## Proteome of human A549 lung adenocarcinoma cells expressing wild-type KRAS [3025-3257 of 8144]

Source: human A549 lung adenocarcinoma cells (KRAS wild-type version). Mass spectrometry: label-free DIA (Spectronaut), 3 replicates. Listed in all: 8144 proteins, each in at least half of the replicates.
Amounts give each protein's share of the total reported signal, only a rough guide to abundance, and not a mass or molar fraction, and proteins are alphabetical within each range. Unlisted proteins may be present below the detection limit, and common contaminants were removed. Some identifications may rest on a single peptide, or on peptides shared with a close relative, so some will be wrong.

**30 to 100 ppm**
gene	protein
AATF	Protein AATF
ABHD11	sn-1-specific diacylglycerol lipase ABHD11
ABHD16A	Phosphatidylserine lipase ABHD16A
ABRAXAS2	BRISC complex subunit Abraxas 2
AGPAT2	1-acyl-sn-glycerol-3-phosphate acyltransferase beta
ALG2	Alpha-1,3/1,6-mannosyltransferase ALG2
ALKBH5	RNA demethylase ALKBH5
APOE	Apolipoprotein E
ARFGAP2	ADP-ribosylation factor GTPase-activating protein 2
ARHGAP12	Rho GTPase-activating protein 12
ARHGAP5	Rho GTPase-activating protein 5
ARHGEF10	Rho guanine nucleotide exchange factor 10
ARID3C	AT-rich interactive domain-containing protein 3C
ARMC1	Armadillo repeat-containing protein 1
ARPC5L	Actin-related protein 2/3 complex subunit 5-like protein
ASCC2	Activating signal cointegrator 1 complex subunit 2
ATE1	Arginyl-tRNA--protein transferase 1
ATG5	Autophagy protein 5
ATP5MC2	ATP synthase F(0) complex subunit C2, mitochondrial
BABAM1	BRISC and BRCA1-A complex member 1
BCL9L	B-cell CLL/lymphoma 9-like protein
BCLAF1	Bcl-2-associated transcription factor 1
BDH2	Dehydrogenase/reductase SDR family member 6
BMS1	Ribosome biogenesis protein BMS1 homolog
BOP1	Ribosome biogenesis protein BOP1
BRD4	Bromodomain-containing protein 4
BRI3	Membrane protein BRI3
BRI3BP	BRI3-binding protein
BRIX1	Ribosome biogenesis protein BRX1 homolog
CA8	Carbonic anhydrase-related protein
CAPG	Macrophage-capping protein
CASP6	Caspase-6
CCDC137	Coiled-coil domain-containing protein 137
CCNH	Cyclin-H
CD47	Leukocyte surface antigen CD47
CDK12	Cyclin-dependent kinase 12
CDKAL1	Threonylcarbamoyladenosine tRNA methylthiotransferase
CEP97	Centrosomal protein of 97 kDa
CEPT1	Choline/ethanolaminephosphotransferase 1
CHMP6	Charged multivesicular body protein 6
CHRAC1	Chromatin accessibility complex protein 1
CIAO2B	Cytosolic iron-sulfur assembly component 2B
CIC	Protein capicua homolog
CLEC16A	Protein CLEC16A
CNIH1	Protein cornichon homolog 1
COG1	Conserved oligomeric Golgi complex subunit 1
COG6	Conserved oligomeric Golgi complex subunit 6
CROT	Peroxisomal carnitine O-octanoyltransferase
CTDNEP1	CTD nuclear envelope phosphatase 1
CTR9	RNA polymerase-associated protein CTR9 homolog
CUEDC1	CUE domain-containing protein 1
CUTC	Copper homeostasis protein cutC homolog
CWC27	Spliceosome-associated protein CWC27 homolog
CXorf38	Uncharacterized protein CXorf38
DBN1	Drebrin
DCAF7	DDB1- and CUL4-associated factor 7
DCUN1D5	DCN1-like protein 5
DDX41	Probable ATP-dependent RNA helicase DDX41
DDX49	Probable ATP-dependent RNA helicase DDX49
DIPK2A	Divergent protein kinase domain 2A
DNM3	Dynamin-3
DNMBP	Dynamin-binding protein
DUSP12	Dual specificity protein phosphatase 12
DUSP23	Dual specificity protein phosphatase 23
DYNLL2	Dynein light chain 2, cytoplasmic
EBNA1BP2	Probable rRNA-processing protein EBP2
EFHD2	EF-hand domain-containing protein D2
ERI1	3'-5' exoribonuclease 1
ERLEC1	Endoplasmic reticulum lectin 1
EXOC1	Exocyst complex component 1
EXOC3	Exocyst complex component 3
FADD	FAS-associated death domain protein
FAM114A2	Protein FAM114A2
FCHO2	F-BAR domain only protein 2
FHL2	Four and a half LIM domains protein 2
FIBP	Acidic fibroblast growth factor intracellular-binding protein
FNDC3B	Fibronectin type III domain-containing protein 3B
FTSJ3	pre-rRNA 2'-O-ribose RNA methyltransferase FTSJ3
GABPA	GA-binding protein alpha chain
GALNT10	Polypeptide N-acetylgalactosaminyltransferase 10
GAR1	H/ACA ribonucleoprotein complex subunit 1
GATD3B	
GCA	Grancalcin
GCSH	Glycine cleavage system H protein, mitochondrial
GMDS	GDP-mannose 4,6 dehydratase
GMPPA	Mannose-1-phosphate guanylyltransferase regulatory subunit alpha
GNG10	Guanine nucleotide-binding protein G(I)/G(S)/G(O) subunit gamma-10
GRAMD1B	Protein Aster-B
GSTM3	Glutathione S-transferase Mu 3
GSTM5	Glutathione S-transferase Mu 5
HBS1L	HBS1-like protein
HEBP1	Heme-binding protein 1
HECTD3	E3 ubiquitin-protein ligase HECTD3
HIGD2A	HIG1 domain family member 2A, mitochondrial
HPF1	Histone PARylation factor 1
HSD17B7	3-keto-steroid reductase/17-beta-hydroxysteroid dehydrogenase 7
HSF1	Heat shock factor protein 1
IAH1	Isoamyl acetate-hydrolyzing esterase 1 homolog
IFIT5	Interferon-induced protein with tetratricopeptide repeats 5
IMP3	U3 small nucleolar ribonucleoprotein protein IMP3
INTS9	Integrator complex subunit 9
KIDINS220	Kinase D-interacting substrate of 220 kDa
KIF13B	Kinesin-like protein KIF13B
KIF4A	Chromosome-associated kinesin KIF4A
LIN7A	Protein lin-7 homolog A
LYPLA2	Acyl-protein thioesterase 2
MAIP1	m-AAA protease-interacting protein 1, mitochondrial
MAN2A1	Alpha-mannosidase 2
MAN2B1	Lysosomal alpha-mannosidase
MET	Hepatocyte growth factor receptor
MFSD10	Major facilitator superfamily domain-containing protein 10
MGAT2	Alpha-1,6-mannosyl-glycoprotein 2-beta-N-acetylglucosaminyltransferase
MGME1	Mitochondrial genome maintenance exonuclease 1
MLH1	DNA mismatch repair protein Mlh1
MOB2	MOB kinase activator 2
MRI1	Methylthioribose-1-phosphate isomerase
MRPL10	Large ribosomal subunit protein uL10m
MRPL28	Large ribosomal subunit protein bL28m
MRPL48	Large ribosomal subunit protein mL48
MRPS17	Small ribosomal subunit protein uS17m
MRPS21	Small ribosomal subunit protein bS21m
MRPS26	Small ribosomal subunit protein mS26
MT-CO1	Cytochrome c oxidase subunit 1
MVK	Mevalonate kinase
MYO18A	
MYO9B	Unconventional myosin-IXb
NAA16	N-alpha-acetyltransferase 16, NatA auxiliary subunit
NDUFAF4	NADH dehydrogenase [ubiquinone] 1 alpha subcomplex assembly factor 4
NELFA	Negative elongation factor A
NIP7	60S ribosome subunit biogenesis protein NIP7 homolog
NLRP1	NACHT, LRR and PYD domains-containing protein 1
NOP53	Ribosome biogenesis protein NOP53
NOSIP	Nitric oxide synthase-interacting protein
NPEPL1	Probable aminopeptidase NPEPL1
NR3C1	Glucocorticoid receptor
NT5C	5'(3')-deoxyribonucleotidase, cytosolic type
NT5DC2	5'-nucleotidase domain-containing protein 2
NUDT1	Oxidized purine nucleoside triphosphate hydrolase
NXN	Nucleoredoxin
OPA3	Optic atrophy 3 protein
ORC4	Origin recognition complex subunit 4
ORC5	Origin recognition complex subunit 5
OTUD6B	Deubiquitinase OTUD6B
PAK1	Serine/threonine-protein kinase PAK 1
PALS1	Protein PALS1
PAM16	Mitochondrial import inner membrane translocase subunit TIM16
PARD3	Partitioning defective 3 homolog
PDIA5	Protein disulfide-isomerase A5
PFDN1	Prefoldin subunit 1
PGK2	Phosphoglycerate kinase 2
PHC2	Polyhomeotic-like protein 2
PHF6	PHD finger protein 6
PHLDB1	Pleckstrin homology-like domain family B member 1
PI4K2A	Phosphatidylinositol 4-kinase type 2-alpha
PKP3	Plakophilin-3
PLCB3	1-phosphatidylinositol 4,5-bisphosphate phosphodiesterase beta-3
PMS1	PMS1 protein homolog 1
POLA1	DNA polymerase alpha catalytic subunit
POLR2H	DNA-directed RNA polymerases I, II, and III subunit RPABC3
PPFIA1	Liprin-alpha-1
PPFIBP1	Liprin-beta-1
PPIP5K2	Inositol hexakisphosphate and diphosphoinositol-pentakisphosphate kinase 2
PPP1R10	Serine/threonine-protein phosphatase 1 regulatory subunit 10
PPP2R1B	Serine/threonine-protein phosphatase 2A 65 kDa regulatory subunit A beta isoform
PPWD1	Peptidylprolyl isomerase domain and WD repeat-containing protein 1
PRCP	Lysosomal Pro-X carboxypeptidase
PRKD2	Serine/threonine-protein kinase D2
PRPF3	U4/U6 small nuclear ribonucleoprotein Prp3
PSEN1	Presenilin-1
PTER	N-acetyltaurine hydrolase
PTGR2	Prostaglandin reductase 2
PTPN2	Tyrosine-protein phosphatase non-receptor type 2
RAB8B	Ras-related protein Rab-8B
RABGAP1L	
RAD18	E3 ubiquitin-protein ligase RAD18
RASA1	Ras GTPase-activating protein 1
RECQL5	ATP-dependent DNA helicase Q5
RMDN1	Regulator of microtubule dynamics protein 1
RMDN3	Regulator of microtubule dynamics protein 3
RNF121	E3 ubiquitin ligase RNF121
RPL37	Large ribosomal subunit protein eL37
RPS19BP1	Active regulator of SIRT1
RRAGB	Ras-related GTP-binding protein B
RRP1B	Ribosomal RNA processing protein 1 homolog B
SCAMP2	Secretory carrier-associated membrane protein 2
SDAD1	Protein SDA1 homolog
SEC14L2	SEC14-like protein 2
SENP3	Sentrin-specific protease 3
SLC25A40	Mitochondrial glutathione transporter SLC25A40
SLC5A6	Sodium-dependent multivitamin transporter
SMARCD2	SWI/SNF-related matrix-associated actin-dependent regulator of chromatin subfamily D member 2
SNRNP40	U5 small nuclear ribonucleoprotein 40 kDa protein
SNRPF	Small nuclear ribonucleoprotein F
SOAT1	Sterol O-acyltransferase 1
SRP9	Signal recognition particle 9 kDa protein
STAM2	Signal transducing adapter molecule 2
STAT5B	Signal transducer and activator of transcription 5B
STRIP1	Striatin-interacting protein 1
STXBP1	Syntaxin-binding protein 1
STXBP3	Syntaxin-binding protein 3
SYAP1	Synapse-associated protein 1
TAP2	Antigen peptide transporter 2
TCEAL4	Transcription elongation factor A protein-like 4
THADA	tRNA (32-2'-O)-methyltransferase regulator THADA
THG1L	Probable tRNA(His) guanylyltransferase
TMED1	Transmembrane emp24 domain-containing protein 1
TMEM147	BOS complex subunit TMEM147
TMEM14C	Transmembrane protein 14C
TMEM179B	Transmembrane protein 179B
TMEM9	Proton-transporting V-type ATPase complex assembly regulator TMEM9
TRIM21	E3 ubiquitin-protein ligase TRIM21
TRIP11	Thyroid receptor-interacting protein 11
TRIQK	Triple QxxK/R motif-containing protein
TRMT5	tRNA (guanine(37)-N(1))-methyltransferase
TSPAN14	Tetraspanin-14
TSSC4	U5 small nuclear ribonucleoprotein TSSC4
TTC4	Tetratricopeptide repeat protein 4
TTI2	TELO2-interacting protein 2
TUBGCP3	Gamma-tubulin complex component 3
UBL4A	Ubiquitin-like protein 4A
UFM1	Ubiquitin-fold modifier 1
VAC14	Protein VAC14 homolog
WDR36	WD repeat-containing protein 36
WDR44	WD repeat-containing protein 44
WFS1	Wolframin
XRCC1	DNA repair protein XRCC1
XRCC4	DNA repair protein XRCC4
ZC3H18	Zinc finger CCCH domain-containing protein 18
ZC3HAV1L	Zinc finger CCCH-type antiviral protein 1-like
ZCCHC3	Zinc finger CCHC domain-containing protein 3
ZMYND8	MYND-type zinc finger-containing chromatin reader ZMYND8
ZNRD2	Protein ZNRD2
ZZEF1	Zinc finger ZZ-type and EF-hand domain-containing protein 1